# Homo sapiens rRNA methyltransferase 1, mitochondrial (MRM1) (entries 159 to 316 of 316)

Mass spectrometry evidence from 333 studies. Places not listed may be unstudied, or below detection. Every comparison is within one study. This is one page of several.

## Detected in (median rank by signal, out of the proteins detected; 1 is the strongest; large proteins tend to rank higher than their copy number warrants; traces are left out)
trophectoderm-like cells | #4800 of 8600 (1 study)
A549-hACE2 cells (Homo sapiens with Severe acute respiratory syndrome coronavirus 2) | #4200 of 6700 (1 study)
ME-1 cells | #3900 of 5800 (1 study)
OCI-AML5 cells | #4000 of 5900 (1 study)
cultured cancer cells | #4700 of 8300 (1 study)
WM239A cells | #4400 of 7200 (1 study)
RS4;11 cells | #3900 of 5800 (1 study)
lung | #4900 of 8800 (1 study)
A549-hACE2 cells | #4300 of 6700 (1 study)
iPSC-derived cardiomyocytes | #5500 of 11000 (1 study)
PL-21 cells | #3900 of 5700 (1 study)
bone marrow plasma cells | #4000 of 5900 (1 study)
T-REx-293 cells | #5000 of 8900 (1 study)
osteosarcoma cells | #4500 of 7100 (1 study)
induced pluripotent stem cells | #4700 of 7900 (10 studies, middle half 4400 to 4900)
pericytes | #4300 of 6500 (1 study)
LP-1 cells | #4800 of 8100 (1 study)
pericytes (Homo sapiens with Severe acute respiratory syndrome coronavirus 2) | #4300 of 6500 (1 study)
KM12C cells | #4400 of 6800 (1 study)
KG-1a cells | #4100 of 6000 (1 study)
Huh7 cells | #4600 of 7500 (6 studies, 2800 to 5700)
pericytes (Homo sapiens with Human immunodeficiency virus 1 with Severe acute respiratory syndrome coronavirus 2) | #4300 of 6500 (1 study)
mesenchymal stem cells | #4500 of 7200 (2 studies, 4400 to 4700)
MelJuSo cells | #4400 of 6700 (1 study)
MCF-7 cells | #4700 of 7700 (6 studies, 1000 to 5500)
Ishikawa cells | #4400 of 6800 (1 study)
fibroblasts | #4700 of 7600 (1 study)
BLM cells | #4800 of 7700 (1 study)
DLD-1 cells | #5100 of 8900 (3 studies, 4400 to 5300)
Huh7 cells (Homo sapiens with SARS coronavirus) | #4400 of 6500 (1 study)
DAOY cells | #4600 of 7000 (1 study)
HEK293T cells | #5000 of 8100 (4 studies, 3700 to 5100)
fibroblasts (Homo sapiens with Human betaherpesvirus 5) | #4600 of 6900 (1 study)
LNCaP cells | #4900 of 7700 (2 studies, 4100 to 5600)
CD8+ CAR-T cells | #4500 of 6400 (1 study)
kidney | #4500 of 6400 (1 study)
OV81.2 cells | #4800 of 7200 (1 study)
HEK293 cells | #4900 of 7500 (7 studies, 3100 to 7500)
A-498 cells | #4900 of 7400 (1 study)
BT-20 cells | #5100 of 8100 (1 study)
SEM cells | #5100 of 8100 (1 study)
MEL202 R625G-DEG cells | #5100 of 7900 (1 study)
embryoid bodies | #5600 of 9500 (1 study)
BT-549 cells | #4800 of 7000 (1 study)
MFM223 and MDA-MB-231 cells | #4800 of 6900 (1 study)
placenta barrier model | #4800 of 7000 (1 study)
bone marrow mesenchymal stem cells | #4800 of 7100 (1 study)
Huh7 cells (Homo sapiens with Severe acute respiratory syndrome coronavirus 2) | #5100 of 7600 (1 study)
PC-3 cells | #5200 of 7700 (2 studies, 4400 to 5900)
ovarian tumor | #5800 of 8900 (1 study)
COR-L24 cells | #5700 of 8500 (1 study)
NALM-6 cells | #5600 of 8100 (1 study)

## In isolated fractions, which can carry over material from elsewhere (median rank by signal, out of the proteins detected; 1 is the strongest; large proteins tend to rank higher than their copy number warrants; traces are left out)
K562 cells, mitochondria soluble fraction | #330 of 2200 (1 study)
K562 cells, mitochondria | #400 of 3100 (1 study)
HCT116 cells, mitochondria | #280 of 1000 (1 study)

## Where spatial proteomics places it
mitochondrion | U2OS cells, Flp-In 293 cells, HEK293 cells, THP-1 cells, A549 cells

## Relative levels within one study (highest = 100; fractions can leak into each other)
HCC1954 cells 100, HCC1937 cells 91, HCC1569 cells 75, LCC2 cells 72, down to HCC1187 cells 42
T47D cells 100, HCC38 cells 58, MDA-MB-157 cells 58, SUM149PT cells 54, down to HCC1419 cells 31
HT-29 cells 100, RKO cells 45, induced pluripotent stem cells 44
HL-60 cells 100, SIG-M5 cells 65, KG-1 cells 59, OCI-AML2 cells 57, down to THP-1 cells 10
TT cells 100, SU.86.86 cells 91, COR-L24 cells 41, KYSE-270 cells 1
HuH-1 cells 100, HepG2 cells 86, PLC/PRF/5 cells 82, HLF cells 75, down to SNU-387 cells 15
K562 cells 100, SK-MEL-2 cells 89, Jurkat cells 77, NCI-H2030 cells 74, down to LPS141 cells 21
HuH-1 cells 100, HepG2 cells 85, PLC/PRF/5 cells 82, HLF cells 75, down to SNU-387 cells 15
fractions of MDA-MB-231 cells: motile vesicles 100, blebbisomes 57, large extracellular vesicles 12, small extracellular vesicles 4

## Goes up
EBV infection (2 days) vs uninfected — primary B cells isolated from human peripheral blood and cultured — 1.6× (n=3)
EBV infection (4 days) vs uninfected — primary B cells isolated from human peripheral blood and cultured — 2.6× (n=3)
EBV infection (7 days) vs uninfected — primary B cells isolated from human peripheral blood and cultured — 2.3× (n=3)
EBV infection (14 days) vs uninfected — primary B cells isolated from human peripheral blood and cultured — 1.8× (n=3)
EBV infection (28 days) vs uninfected — primary B cells isolated from human peripheral blood and cultured — 1.7× (n=3)
alpha variant SARS-CoV-2 (7 days) vs not infected — human Calu-3 lung adenocarcinoma cells — 1.4× (n=3)
STM METTL3 inhibitor vs DMSO — cultured human cells — 1.4× (n=4)
NUP58 hypomorphic mutant clones vs empty vector control, both early passage — human HAP1 cells — 1.3× (n=3)
BRG1 knockout after 8 months vs early time point — human HCT116 colorectal cancer cells — 1.5× (n=2)
KRAS G12D vs wild-type KRAS expression — human HEK293 Flp-In T-REx cells with tetracycline-induced KRAS-APEX2 fusion — 1.7× (n=3)
HBO1 overexpression vs empty vector — human HEK293T cells — quantified only in HBO1 overexpression (n=3)
HCMV infection (72 h) vs mock, in wild-type cells — human HFF-1 foreskin fibroblasts — 1.6× (n=4)
HCMV infection (72 h) vs mock, in ZAP knockout cells — human HFF-1 foreskin fibroblasts — 2.2× (n=4)
narciclasine (24 h) vs DMSO — human HMC3 microglial cells — 2.4× (n=3)
Torin2 (24 h) vs DMSO — human HMC3 microglial cells — 3.2× (n=3)
iPSC 201B7 vs parental dermal fibroblasts — human induced pluripotent stem cells 201B7 vs human dermal fibroblasts HDF1388 in culture — 3.1× (n=3)
chronic BRAF-inhibitor resistant vs parental, both DMSO-treated — human K029A melanoma cells — 2.5× (n=3)
transformed M1B26 cells vs MCF10A cells — FACS-sorted green-labelled human M1B26 cells (transformed MCF10A derivative) vs FACS-sorted red-labelled human MCF10A breast epithelial cells — 1.8× (n=5)
radioresistant vs parental (radiosensitive) — human MDA-MB-231 triple-negative breast cancer cells — 2.6× (n=3)
JPH203 vs untreated — human MIA PaCa-2 pancreatic cancer cells — 1.6× (n=3)
hydroxychloroquine vs water control — human MIA PaCa-2 pancreatic cancer cells — quantified only in HCQ (n=3)
E14 (1 µM, 18 h) vs DMSO — human MM.1S multiple myeloma cells — 1.6× (n=4)
day 59 duct-like organoids vs day 13 pancreatic progenitors — pancreatic cells differentiated in vitro from human embryonic stem cell line HUES8 — 1.6× (n=3)
500 nM brequinar (7 days) vs DMSO — human PaTu-8902 pancreatic cancer cells — 1.3× (n=3)
KSFM vs MEM culture medium in RWPE-1 cells — human RWPE-1 benign prostate epithelial cells — 1.7× (n=3)
retinoic acid in 10% FBS for 6 days vs undifferentiated — human SH-SY5Y neuroblastoma cells — 2.6× (n=3)
retinoic acid then retinoic acid plus TPA in 10% FBS for 6 days vs undifferentiated — human SH-SY5Y neuroblastoma cells — 2.1× (n=3)
temozolomide for 6 days vs untreated — human U251 glioblastoma cells under continuous temozolomide treatment — 1.5× (n=5)
temozolomide for 10 days vs untreated — human U251 glioblastoma cells under continuous temozolomide treatment — 1.5× (n=5)
H2O2 (60 min) vs untreated — chromatin fraction of human U2OS cells — 1.6× (n=4)

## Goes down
PeS-9 (4 µM, 48 h) vs DMSO vehicle — human 22Rv1 prostate cancer cells — 1.7× (n=3)
osteogenic induction for 14 days vs growth medium (day 0), mock control cells — human ASC/TERT1 adipose-derived mesenchymal stem cells carrying an empty vector — 2.2× (n=3)
IMT1 (24 h) vs untreated — cultured human cancer cells — 2× (n=5)
IMT1 (48 h) vs untreated — cultured human cancer cells — 2.2× (n=5)
tazemetostat vs DMSO, wild-type HIV-1 infection — human CD4+ T cells infected in vitro with wild-type HIV-1 — 1.9× (n=6)
covalent PIN1 inhibitor CL41 vs DMSO — cultured human cells — 1.5× (n=2)
covalent PIN1 inhibitor CL71 vs DMSO — cultured human cells — 1.4× (n=2)
GC7 vs untreated — human DU145 prostate cancer cells — 3.9× (n=3)
embryoid bodies vs iPSCs — embryoid bodies differentiated from human hi12 iPSCs vs human hi12 induced pluripotent stem cells — 1.9× (n=3)
embryoid body differentiation vs undifferentiated stem cells — embryoid bodies differentiated from human H9 embryonic stem cells vs human H9 embryonic stem cells — 1.5× (n=3)
embryoid body differentiation vs undifferentiated stem cells — embryoid bodies differentiated from human HS980 embryonic stem cells vs human HS980 embryonic stem cells — 1.7× (n=3)
polychromatophilic stage vs late basophilic stage — FACS-sorted erythroid cells from in vitro differentiation of human CD34+ hematopoietic stem and progenitor cells — 1.7× (n=4)
GTPBP8 knockout vs wild type — mitochondria isolated from human HEK293 cells — 2.2× (n=3)
MFN2 knockout vs wild type — human HEK293 cells — 1.8× (n=5)
COX6B1 knockout vs wild type — human HEK293 cells — 2.1× (n=3)
ATP5F1B knockout vs wild type — human HEK293 cells — 2.6× (n=3)
chronic heat stress 39 °C for 1 day vs 37 °C, Hsp90α knockout — human HEK293T cells — 1.8× (n=3)
chronic heat stress 39 °C for 4 days vs 37 °C, Hsp90α knockout — human HEK293T cells — 2× (n=3)
chronic heat stress 39 °C for 1 day vs 37 °C, Hsp90β knockout — human HEK293T cells — 1.9× (n=3)
chronic heat stress 39 °C for 4 days vs 37 °C, Hsp90β knockout — human HEK293T cells — 1.9× (n=3)
FBXO31 D334N vs wild-type FBXO31, both induced with Shield-1 for 12 h — FBXO31-knockout human HEK293T cells carrying Shield-1-inducible DD-FLAG-FBXO31 — 1.4× (n=3)
elesclomol with CuCl2 vs vehicle (DMSO) — human HT-1080 fibrosarcoma cells — 2.1× (n=3)
DMAG-17 (3 days) vs untreated — proliferative early-passage human IMR90 lung fibroblasts — 1.6× (n=3)
induced hepatocytes vs iPSCs, both control — induced hepatocytes differentiated from human iPSCs in culture vs human induced pluripotent stem cells — 3.4× (n=5)
Ngn2-induced neurons (18 days) vs hiPSCs — human hiPSC-derived Ngn2-induced neurons vs human hiPSCs — 3× (n=2)
day 1 vs day 0 of neuronal differentiation — H9 human embryonic stem cells differentiating into induced neurons by NGN2 induction — 1.4× (n=2)
day 2 vs day 0 of neuronal differentiation — H9 human embryonic stem cells differentiating into induced neurons by NGN2 induction — 2× (n=2)
day 4 vs day 0 of neuronal differentiation — H9 human embryonic stem cells differentiating into induced neurons by NGN2 induction — 2.6× (n=2)
day 6 vs day 0 of neuronal differentiation — H9 human embryonic stem cells differentiating into induced neurons by NGN2 induction — 3.6× (n=2); this study has 3 more such comparisons
day 7 of neuronal induction vs undifferentiated iPSCs — human iPSC-derived cells carrying doxycycline-inducible NGN2, cultured feeder-free — 1.9× (n=3)
day 14 of neuronal induction vs undifferentiated iPSCs — human iPSC-derived cells carrying doxycycline-inducible NGN2, cultured feeder-free — 1.9× (n=3)
day 17 of differentiation vs day 0 — human induced pluripotent stem cells differentiated into keratinocytes in culture — 1.8× (n=5)
day 3 of neuronal differentiation vs undifferentiated iPSCs — human KOLF2.1J iPSCs differentiated into neurons in culture — 2.5× (n=5)
day 7 of neuronal differentiation vs undifferentiated iPSCs — human KOLF2.1J iPSCs differentiated into neurons in culture — 2.3× (n=5)
day 10 of neuronal differentiation vs undifferentiated iPSCs — human KOLF2.1J iPSCs differentiated into neurons in culture — 2.3× (n=5)
day 14 of neuronal differentiation vs undifferentiated iPSCs — human KOLF2.1J iPSCs differentiated into neurons in culture — 2.1× (n=5); this study has 2 more such comparisons
day 11 of differentiation vs day 0 iPSCs — human Ff-I01 iPSCs differentiated into hepatocyte-like cells in 2D culture — 1.7× (n=3)
day 13 of differentiation vs day 0 iPSCs — human Ff-I01 iPSCs differentiated into hepatocyte-like cells in 2D culture — 2.1× (n=3)
apical-out suspension culture vs Matrigel culture, both in differentiation medium for 6 days — human jejunal enteroids derived from adult stem cells — 2.2× (n=4)
10 nM R1881 vs ethanol vehicle — human LNCaP cells grown in charcoal-stripped serum medium — 1.7× (n=3)
palbociclib (7 days) vs DMSO, in serum-containing medium — human MDA-MB-231 breast cancer cells — 1.4× (n=2)
TR-57 (150 nM, 48 h) vs DMSO vehicle — human MDA-MB-231 triple-negative breast cancer cells — 5.2× (n=11)
day 3 vs day 0 of neuronal induction, 2D culture — human ReNcell neural stem cells differentiated into neurons — 1.7× (n=2)
day 8 vs day 0 of neuronal induction, 2D culture — human ReNcell neural stem cells differentiated into neurons — 2× (n=2)
day 18 vs day 0 of neuronal induction, 2D culture — human ReNcell neural stem cells differentiated into neurons — 1.4× (n=2)
day 3 vs day 0 of neuronal induction, 3D culture — human ReNcell neural stem cells differentiated into neurons — 1.4× (n=2); this study has 2 more such comparisons
CTCF degradation by IAA (48 h) vs untreated — human SEM B-cell acute lymphoblastic leukemia cells carrying an auxin-inducible degron on CTCF — 1.4× (n=3)
10 µM TBBPA vs DMSO (8 days) — in vitro differentiated human SGBS adipocytes — 1.7× (n=4)
differentiation for 10 days vs undifferentiated, wild type — human SH-SY5Y neuroblastoma cells — 1.6× (n=3)
2% DMSO vs N2B27 medium without DMSO — human naive pluripotent stem cells differentiated in 2D culture toward trophectoderm — 2.2×
1 nM R1881 for 28 h vs DMSO — human VCaP prostate cancer cells after 2 days in hormone-deprived medium — 1.6× (n=3)

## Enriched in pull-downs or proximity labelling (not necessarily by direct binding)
AMANZI G RNA pull-down vs sense control RNA pull-down — RNA pull-downs from nuclear extract of human cultured cells — 4.8× (n=3)
tcDNA TSB-C1 pull-down vs beads alone — streptavidin bead pull-downs from lysates of differentiated human KM571 muscle cells — quantified only in tcDNA TSB-C1 (n=3)
tcDNA TSB-T3 pull-down vs beads alone — streptavidin bead pull-downs from lysates of differentiated human KM571 muscle cells — quantified only in tcDNA TSB-T3 (n=3)
anti-IGF2BP3 pull-down vs control IgG, DMSO vehicle — anti-IGF2BP3 or control IgG immunoprecipitates from human HCT116 cells — quantified only in IGF2BP3 DMSO (n=3)
anti-IGF2BP3 pull-down with RNase wash vs control IgG, DMSO vehicle — anti-IGF2BP3 or control IgG immunoprecipitates from human HCT116 cells — quantified only in IGF2BP3 DMSO RNase (n=3)
AMP-Rlig1 pull-down vs bead control, unstressed cells — pull-downs with recombinant AMP-Rlig1 from lysates of human HEK293 Rlig1-knockout cells vs pull-downs with beads alone from lysates of human HEK293 Rlig1-knockout cells — quantified only in AMP-Rlig1 (n=3)
Flag-YTHDC1 pull-down vs empty vector pull-down — anti-FLAG pull-downs from human HEK293T cells — 4.7× (n=3)
EV RNA-tagged pull-down vs control, 3 h co-incubation — RNA-binding protein pull-downs from human Jurkat T cells co-incubated with EVs from RBE cells — quantified only in EV RNA 3 h (n=3)
CGGBP1 immunoprecipitation vs control IgG immunoprecipitation — anti-CGGBP1 immunoprecipitation from human U-2OS osteosarcoma cells — 18× (n=3)

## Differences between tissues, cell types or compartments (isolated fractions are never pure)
membrane/organelle fraction vs cytosol, resting cells — Homo sapiens CD4+ T cells — 3× higher (n=3)
HT-29 cells vs iPSCs — Homo sapiens — 2.3× higher (n=3)
MoVes vs small EVs — extracellular vesicles from human MDA-MB-231 breast cancer cells — 27× higher (n=3)